**Proteome of restimulated mouse CD4+ T cells (rows 1–253 of 6083)**

CD4+ T cells were purified from mouse spleen and lymph nodes and activated with anti-CD3/CD28 antibodies for three days. They were then rested for two days in IL-2 and restimulated through the T cell receptor and CD28 for four hours before lysis. These are the control cells from a study of the ubiquitin ligase scaffold Cullin-4b, with Cul4b left intact.

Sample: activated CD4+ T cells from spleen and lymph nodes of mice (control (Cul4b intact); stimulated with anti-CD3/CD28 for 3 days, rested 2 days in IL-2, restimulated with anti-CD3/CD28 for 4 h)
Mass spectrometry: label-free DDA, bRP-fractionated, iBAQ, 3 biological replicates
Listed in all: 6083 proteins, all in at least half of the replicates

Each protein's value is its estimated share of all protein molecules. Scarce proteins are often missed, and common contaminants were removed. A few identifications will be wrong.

1. Actg1 Actin, cytoplasmic 2 | 27000 ppm
2. H2bc18 Histone H2B type 2-B | 25000 ppm
3. H3c2 Histone H3.2 | 16000 ppm
4. Hist1h2af/Hist1h2ap/Hist1h2ao/… Histone H2A type 1-F | 14000 ppm
5. H4c1 Histone H4 | 11000 ppm
6. Pfn1 Profilin-1 | 8500 ppm
7. Tmsb10 Thymosin beta-10 | 8400 ppm
8. Ppia Peptidyl-prolyl cis-trans isomerase A | 8300 ppm
9. Eno1 Alpha-enolase | 8300 ppm
10. Hmgb2 High mobility group protein B2 | 7600 ppm
11. Gapdh Glyceraldehyde-3-phosphate dehydrogenase | 7300 ppm
12. Tubb4b Tubulin beta-4B chain | 7100 ppm
13. Hmgb1 High mobility group protein B1 | 6900 ppm
14. Ldha L-lactate dehydrogenase A chain | 6500 ppm
15. Tmsb4x Thymosin beta-4 | 6100 ppm
16. Tuba1b Tubulin alpha-1B chain | 6000 ppm
17. Rplp2 Large ribosomal subunit protein P2 | 5400 ppm
18. Eef1a1 Elongation factor 1-alpha 1 | 5000 ppm
19. Pkm Pyruvate kinase PKM | 4800 ppm
20. Aldoa Fructose-bisphosphate aldolase A | 4600 ppm
21. Pgk1 Phosphoglycerate kinase 1 | 4500 ppm
22. Hsp90ab1 Heat shock protein HSP 90-beta | 4400 ppm
23. Vim Vimentin | 4300 ppm
24. Hspa8 Heat shock cognate 71 kDa protein | 4200 ppm
25. Tpi1 Triosephosphate isomerase | 4200 ppm
26. Eif5a Eukaryotic translation initiation factor 5A-1 | 4200 ppm
27. Rpl39 Large ribosomal subunit protein eL39 | 4200 ppm
28. Tpm3 Tropomyosin alpha-3 chain | 4100 ppm
29. Coro1a Coronin-1A | 3900 ppm
30. Mif Macrophage migration inhibitory factor | 3900 ppm
31. Trmt112 Multifunctional methyltransferase subunit TRM112-like protein | 3700 ppm
32. Arhgdia Rho GDP-dissociation inhibitor 1 | 3700 ppm
33. Crip1 Cysteine-rich protein 1 | 3600 ppm
34. Ywhaz 14-3-3 protein zeta/delta | 3500 ppm
35. Tkt Transketolase | 3400 ppm
36. Npm1 Nucleophosmin | 3400 ppm
37. Cfl1 Cofilin-1 | 3400 ppm
38. Rplp1 Large ribosomal subunit protein P1 | 3400 ppm
39. Rps29 Small ribosomal subunit protein uS14 | 3400 ppm
40. Rps12 Small ribosomal subunit protein eS12 | 3400 ppm
41. Txn Thioredoxin | 3300 ppm
42. H2az1/H2az2 Histone H2A.Z | 3300 ppm
43. Hnrnpa2b1 Heterogeneous nuclear ribonucleoproteins A2/B1 | 3300 ppm
44. Ptma Prothymosin alpha | 3200 ppm
45. Hnrnpa3 Heterogeneous nuclear ribonucleoprotein A3 | 3200 ppm
46. Rpl12 Large ribosomal subunit protein uL11 | 3100 ppm
47. Hspe1 10 kDa heat shock protein, mitochondrial | 3000 ppm
48. Lcp1 Plastin-2 | 2900 ppm
49. Hnrnpf Heterogeneous nuclear ribonucleoprotein F | 2800 ppm
50. Fkbp1a Peptidyl-prolyl cis-trans isomerase FKBP1A | 2800 ppm
51. Ran GTP-binding nuclear protein Ran | 2800 ppm
52. Eef2 Elongation factor 2 | 2800 ppm
53. Rpsa Small ribosomal subunit protein uS2 | 2700 ppm
54. Rps14 Small ribosomal subunit protein uS11 | 2700 ppm
55. Rps8 Small ribosomal subunit protein eS8 | 2700 ppm
56. Arhgdib Rho GDP-dissociation inhibitor 2 | 2700 ppm
57. Tagln2 Transgelin-2 | 2700 ppm
58. Psme1 Proteasome activator complex subunit 1 | 2600 ppm
59. Lgals1 Galectin-1 | 2600 ppm
60. Pgam1 Phosphoglycerate mutase 1 | 2600 ppm
61. Prdx1 Peroxiredoxin-1 | 2600 ppm
62. Rps15a Small ribosomal subunit protein uS8 | 2500 ppm
63. Rps3 Small ribosomal subunit protein uS3 | 2500 ppm
64. Rps20 Small ribosomal subunit protein uS10 | 2400 ppm
65. Mdh2 Malate dehydrogenase, mitochondrial | 2400 ppm
66. Msn Moesin | 2400 ppm
67. Rps5 Small ribosomal subunit protein uS7 | 2300 ppm
68. Atp5f1b ATP synthase F(1) complex catalytic subunit beta, mitochondrial | 2300 ppm
69. Rps28 Small ribosomal subunit protein eS28 | 2300 ppm
70. Rpl32 Large ribosomal subunit protein eL32 | 2300 ppm
71. Nme1 Nucleoside diphosphate kinase A | 2300 ppm
72. Pcna Proliferating cell nuclear antigen | 2300 ppm
73. Rps21 Small ribosomal subunit protein eS21 | 2300 ppm
74. Hnrnpk Heterogeneous nuclear ribonucleoprotein K | 2200 ppm
75. Tpt1 Translationally-controlled tumor protein | 2200 ppm
76. Sub1 Activated RNA polymerase II transcriptional coactivator p15 | 2200 ppm
77. Rps4x Small ribosomal subunit protein eS4 | 2200 ppm
78. Rpl23a Large ribosomal subunit protein uL23 | 2200 ppm
79. Rpl30 Large ribosomal subunit protein eL30 | 2100 ppm
80. Hint1 Adenosine 5'-monophosphoramidase HINT1 | 2100 ppm
81. Cotl1 Coactosin-like protein | 2100 ppm
82. Set Protein SET | 2100 ppm
83. Dbi Acyl-CoA-binding protein | 2100 ppm
84. Sh3bgrl3 SH3 domain-binding glutamic acid-rich-like protein 3 | 2100 ppm
85. Atp5f1a ATP synthase F(1) complex subunit alpha, mitochondrial | 2000 ppm
86. Pdia3 Protein disulfide-isomerase A3 | 2000 ppm
87. Thy1 Thy-1 membrane glycoprotein | 2000 ppm
88. Rbm3 RNA-binding protein 3 | 2000 ppm
89. Hsp90aa1 Heat shock protein HSP 90-alpha | 2000 ppm
90. Hnrnpd Heterogeneous nuclear ribonucleoprotein D0 | 2000 ppm
91. Rps7 Small ribosomal subunit protein eS7 | 2000 ppm
92. Ncl Nucleolin | 2000 ppm
93. Sod1 Superoxide dismutase [Cu-Zn] | 1900 ppm
94. S100a13 Protein S100-A13 | 1900 ppm
95. Rpl27 Large ribosomal subunit protein eL27 | 1900 ppm
96. Slc25a5 ADP/ATP translocase 2 | 1900 ppm
97. Rack1 Small ribosomal subunit protein RACK1 | 1900 ppm
98. Rps19 Small ribosomal subunit protein eS19 | 1900 ppm
99. Anp32a Acidic leucine-rich nuclear phosphoprotein 32 family member A | 1900 ppm
100. Rpl10/Rpl10l Large ribosomal subunit protein uL16 | 1900 ppm
101. Rpl21 Large ribosomal subunit protein eL21 | 1900 ppm
102. Erh Enhancer of rudimentary homolog | 1900 ppm
103. Pebp1 Phosphatidylethanolamine-binding protein 1 | 1800 ppm
104. Rpl4 Large ribosomal subunit protein uL4 | 1800 ppm
105. Rplp0 Large ribosomal subunit protein uL10 | 1800 ppm
106. Rpl22 Large ribosomal subunit protein eL22 | 1800 ppm
107. Hnrnpa1 Heterogeneous nuclear ribonucleoprotein A1 | 1800 ppm
108. Rps25 Small ribosomal subunit protein eS25 | 1800 ppm
109. Hnrnpu Heterogeneous nuclear ribonucleoprotein U | 1700 ppm
110. Hspd1 60 kDa heat shock protein, mitochondrial | 1700 ppm
111. Sumo2 Small ubiquitin-related modifier 2 | 1700 ppm
112. Myh9 Myosin-9 | 1700 ppm
113. Rps18 Small ribosomal subunit protein uS13 | 1700 ppm
114. Rpl5 Large ribosomal subunit protein uL18 | 1700 ppm
115. Myl6 Myosin light polypeptide 6 | 1700 ppm
116. Srsf3 Serine/arginine-rich splicing factor 3 | 1700 ppm
117. H1-2 Histone H1.2 | 1700 ppm
118. Pcbp1 Poly(rC)-binding protein 1 | 1700 ppm
119. Rps27 Small ribosomal subunit protein eS27 | 1700 ppm
120. Gimap4 GTPase IMAP family member 4 | 1700 ppm
121. Rpl11 Large ribosomal subunit protein uL5 | 1600 ppm
122. Stmn1 Stathmin | 1600 ppm
123. Psme2 Proteasome activator complex subunit 2 | 1600 ppm
124. Nme2 Nucleoside diphosphate kinase B | 1600 ppm
125. Hnrnpab Heterogeneous nuclear ribonucleoprotein A/B | 1600 ppm
126. Anxa6 Annexin A6 | 1600 ppm
127. H2ax Histone H2AX | 1600 ppm
128. Calr Calreticulin | 1600 ppm
129. Rpl9 Large ribosomal subunit protein uL6 | 1600 ppm
130. Rpl13 Large ribosomal subunit protein eL13 | 1600 ppm
131. Actr3 Actin-related protein 3 | 1600 ppm
132. Eif4a1 Eukaryotic initiation factor 4A-I | 1600 ppm
133. Hspa5 Endoplasmic reticulum chaperone BiP | 1500 ppm
134. Actr2 Actin-related protein 2 | 1500 ppm
135. Ddx5 Probable ATP-dependent RNA helicase DDX5 | 1500 ppm
136. Rps3a Small ribosomal subunit protein eS1 | 1500 ppm
137. Rpl19 Large ribosomal subunit protein eL19 | 1500 ppm
138. Clic1 Chloride intracellular channel protein 1 | 1500 ppm
139. Arpc1b Actin-related protein 2/3 complex subunit 1B | 1500 ppm
140. Ranbp1 Ran-specific GTPase-activating protein | 1500 ppm
141. Actc1/Acta1/Acta2/… Actin, alpha cardiac muscle 1 | 1400 ppm
142. Tubb5 Tubulin beta-5 chain | 1400 ppm
143. Cbx3 Chromobox protein homolog 3 | 1400 ppm
144. Phgdh D-3-phosphoglycerate dehydrogenase | 1400 ppm
145. Hnrnpl Heterogeneous nuclear ribonucleoprotein L | 1400 ppm
146. Ptbp1 Polypyrimidine tract-binding protein 1 | 1400 ppm
147. Ywhae 14-3-3 protein epsilon | 1400 ppm
148. Ppib Peptidyl-prolyl cis-trans isomerase B | 1400 ppm
149. Rac1 Ras-related C3 botulinum toxin substrate 1 | 1400 ppm
150. Mdh1 Malate dehydrogenase, cytoplasmic | 1400 ppm
151. Cap1 Adenylyl cyclase-associated protein 1 | 1400 ppm
152. Ddx39b Spliceosome RNA helicase Ddx39b | 1300 ppm
153. Fabp5 Fatty acid-binding protein 5 | 1300 ppm
154. Abracl Costars family protein ABRACL | 1300 ppm
155. Cycs Cytochrome c, somatic | 1300 ppm
156. Ube2i SUMO-conjugating enzyme UBC9 | 1300 ppm
157. Rpl15 Large ribosomal subunit protein eL15 | 1300 ppm
158. Capg Macrophage-capping protein | 1300 ppm
159. Rpl26 Large ribosomal subunit protein uL24 | 1300 ppm
160. Rps26 Small ribosomal subunit protein eS26 | 1300 ppm
161. Gpi Glucose-6-phosphate isomerase | 1300 ppm
162. Capzb F-actin-capping protein subunit beta | 1300 ppm
163. Got2 Aspartate aminotransferase, mitochondrial | 1300 ppm
164. Hnrnpa0 Heterogeneous nuclear ribonucleoprotein A0 | 1300 ppm
165. Lmnb1 Lamin-B1 | 1300 ppm
166. Rpl18 Large ribosomal subunit protein eL18 | 1300 ppm
167. Macroh2a1 Core histone macro-H2A.1 | 1200 ppm
168. Cox6a1 Cytochrome c oxidase subunit 6A1, mitochondrial | 1200 ppm
169. Atox1 Copper transport protein ATOX1 | 1200 ppm
170. Snrpd1 Small nuclear ribonucleoprotein Sm D1 | 1200 ppm
171. Rpl3 Large ribosomal subunit protein uL3 | 1200 ppm
172. Rps17 Small ribosomal subunit protein eS17 | 1200 ppm
173. Hnrnpc Heterogeneous nuclear ribonucleoproteins C1/C2 | 1200 ppm
174. Snrpg Small nuclear ribonucleoprotein G | 1200 ppm
175. Rpl7a Large ribosomal subunit protein eL8 | 1200 ppm
176. Cct2 T-complex protein 1 subunit beta | 1200 ppm
177. Psma1 Proteasome subunit alpha type-1 | 1200 ppm
178. Rpl18a Large ribosomal subunit protein eL20 | 1200 ppm
179. Rpl23 Large ribosomal subunit protein uL14 | 1200 ppm
180. Anxa2 Annexin A2 | 1200 ppm
181. Snu13 NHP2-like protein 1 | 1200 ppm
182. Wdr1 WD repeat-containing protein 1 | 1200 ppm
183. Hsp90b1 Endoplasmin | 1200 ppm
184. Pa2g4 Proliferation-associated protein 2G4 | 1200 ppm
185. Capza1 F-actin-capping protein subunit alpha-1 | 1200 ppm
186. Cct6a T-complex protein 1 subunit zeta | 1200 ppm
187. Fau Ubiquitin-like FUBI-ribosomal protein eS30 fusion protein | 1200 ppm
188. Rpl31 Large ribosomal subunit protein eL31 | 1200 ppm
189. Cct5 T-complex protein 1 subunit epsilon | 1200 ppm
190. Srsf1 Serine/arginine-rich splicing factor 1 | 1200 ppm
191. Rps2 Small ribosomal subunit protein uS5 | 1100 ppm
192. Uba1 Ubiquitin-like modifier-activating enzyme 1 | 1100 ppm
193. Rps15 Small ribosomal subunit protein uS19 | 1100 ppm
194. Rpl8 Large ribosomal subunit protein uL2 | 1100 ppm
195. Rhoa Transforming protein RhoA | 1100 ppm
196. Arpc4 Actin-related protein 2/3 complex subunit 4 | 1100 ppm
197. Arpc3 Actin-related protein 2/3 complex subunit 3 | 1100 ppm
198. Snrpd2 Small nuclear ribonucleoprotein Sm D2 | 1100 ppm
199. Cnbp CCHC-type zinc finger nucleic acid binding protein | 1100 ppm
200. Rbbp7 Histone-binding protein RBBP7 | 1100 ppm
201. Cct3 T-complex protein 1 subunit gamma | 1100 ppm
202. Rps27a Ubiquitin-ribosomal protein eS31 fusion protein | 1100 ppm
203. Anp32b Acidic leucine-rich nuclear phosphoprotein 32 family member B | 1100 ppm
204. Eef1d Elongation factor 1-delta | 1100 ppm
205. Cndp2 Cytosolic non-specific dipeptidase | 1100 ppm
206. Taldo1 Transaldolase | 1100 ppm
207. Rpl7 Large ribosomal subunit protein uL30 | 1100 ppm
208. Samhd1 Deoxynucleoside triphosphate triphosphohydrolase SAMHD1 | 1100 ppm
209. Ckb Creatine kinase B-type | 1000 ppm
210. Fkbp3 Peptidyl-prolyl cis-trans isomerase FKBP3 | 1000 ppm
211. Ube2n Ubiquitin-conjugating enzyme E2 N | 1000 ppm
212. Rps16 Small ribosomal subunit protein uS9 | 1000 ppm
213. Gzmb Granzyme B(G,H) | 1000 ppm
214. P4hb Protein disulfide-isomerase | 1000 ppm
215. Calm3/Calm2/Calm1 Calmodulin-3 | 1000 ppm
216. Hnrnpm Heterogeneous nuclear ribonucleoprotein M | 1000 ppm
217. Btf3 Transcription factor BTF3 | 1000 ppm
218. Rpl17 Large ribosomal subunit protein uL22 | 1000 ppm
219. Tcp1 T-complex protein 1 subunit alpha | 1000 ppm
220. Srsf7 Serine/arginine-rich splicing factor 7 | 1000 ppm
221. Eef1b Elongation factor 1-beta | 1000 ppm
222. Rpl35 Large ribosomal subunit protein uL29 | 1000 ppm
223. Npc2 NPC intracellular cholesterol transporter 2 | 1000 ppm
224. Cox6b1 Cytochrome c oxidase subunit 6B1 | 1000 ppm
225. Serbp1 SERPINE1 mRNA-binding protein 1 | 1000 ppm
226. Srsf2 Serine/arginine-rich splicing factor 2 | 990 ppm
227. Arpc2 Actin-related protein 2/3 complex subunit 2 | 980 ppm
228. Rps9 Small ribosomal subunit protein uS4 | 980 ppm
229. Prdx2 Peroxiredoxin-2 | 980 ppm
230. Rps10 Small ribosomal subunit protein eS10 | 970 ppm
231. Ywhah 14-3-3 protein eta | 970 ppm
232. Rps11 Small ribosomal subunit protein uS17 | 960 ppm
233. Rps13 Small ribosomal subunit protein uS15 | 960 ppm
234. Rpl6 Large ribosomal subunit protein eL6 | 950 ppm
235. Cct4 T-complex protein 1 subunit delta | 950 ppm
236. Ube2d3 Ubiquitin-conjugating enzyme E2 D3 | 940 ppm
237. Tpm4 Tropomyosin alpha-4 chain | 940 ppm
238. Myl12b Myosin regulatory light chain 12B | 940 ppm
239. Dpysl2 Dihydropyrimidinase-related protein 2 | 930 ppm
240. Arpc5 Actin-related protein 2/3 complex subunit 5 | 930 ppm
241. Tardbp TAR DNA-binding protein 43 | 920 ppm
242. Eif1 Eukaryotic translation initiation factor 1 | 920 ppm
243. Vcp Transitional endoplasmic reticulum ATPase | 920 ppm
244. Eef1g Elongation factor 1-gamma | 900 ppm
245. Ube2l3 Ubiquitin-conjugating enzyme E2 L3 | 890 ppm
246. Sfpq Splicing factor, proline- and glutamine-rich | 880 ppm
247. Hmgn2 Non-histone chromosomal protein HMG-17 | 880 ppm
248. Atp5f1d ATP synthase F(1) complex subunit delta, mitochondrial | 880 ppm
249. Stat1 Signal transducer and activator of transcription 1 | 880 ppm
250. Psma7 Proteasome subunit alpha type-7 | 880 ppm
251. Psma5 Proteasome subunit alpha type-5 | 870 ppm
252. Ptges3 Prostaglandin E synthase 3 | 870 ppm
253. Hnrnph1 Heterogeneous nuclear ribonucleoprotein H | 870 ppm

Histones, actin, glycolytic enzymes and ribosomal proteins lead the list, as expected for proliferating lymphocytes. Leukocyte-restricted cytoskeletal proteins such as coronin-1A and plastin-2 rank high. Chromatin proteins HMGB1, HMGB2 and prothymosin alpha are also among the most abundant, consistent with cells that are actively dividing.